Title: Rhodotorula toruloides RHTO_02775 – Ribosomal protein L31, mitochondrial

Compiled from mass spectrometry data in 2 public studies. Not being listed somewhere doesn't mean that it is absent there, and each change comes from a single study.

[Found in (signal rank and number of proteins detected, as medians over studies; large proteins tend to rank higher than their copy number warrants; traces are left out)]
  cultured cells  no. 760 of 2600 (2 studies, 620 to 900)

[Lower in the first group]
  Rhodotorula toruloides cells grown on xylose in batch bioreactors; 120 h stationary phase vs 48 h exponential phase: 1.6x (n=3)
  Rhodotorula toruloides cells grown on xylose in batch bioreactors; 168 h late stationary phase vs 48 h exponential phase: 1.6x (n=3)